## Drosophila melanogaster Asun – Protein asunder [Q9VEX5]

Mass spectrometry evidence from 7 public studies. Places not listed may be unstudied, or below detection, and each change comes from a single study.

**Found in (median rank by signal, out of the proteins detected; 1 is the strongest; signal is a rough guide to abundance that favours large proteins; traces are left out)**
• preblastoderm embryo extract: #1500 of 2500 (1 study)
• prepupa: #3200 of 6900 (1 study)
• S2R+ cells: #2800 of 4200 (1 study)
• larva: #3400 of 5000 (1 study)

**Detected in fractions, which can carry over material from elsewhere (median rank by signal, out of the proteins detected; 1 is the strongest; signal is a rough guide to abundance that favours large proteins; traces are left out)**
• embryo, nucleus: #720 of 3600 (1 study)

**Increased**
• P. entomophila infection (16 h) vs uninfected [dissected guts of adult male Drosophila melanogaster]: 2.4× (n=5)

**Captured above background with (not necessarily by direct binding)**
• FLAG-dIntS13 wild-type pull-down vs naive cells pull-down [anti-FLAG pull-downs from nuclear extracts of Drosophila S2 cells]: 19× (n=3)

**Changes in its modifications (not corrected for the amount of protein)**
• K683 SUMOylation (diGly remnant on lysine) (Q9VEX5): 6xHis-SUMO-TR pull-down vs wild-type control pull-down [ovaries of adult Drosophila melanogaster, Ni-affinity purified and K-GG enriched]: quantified only in His-SUMO (n=3)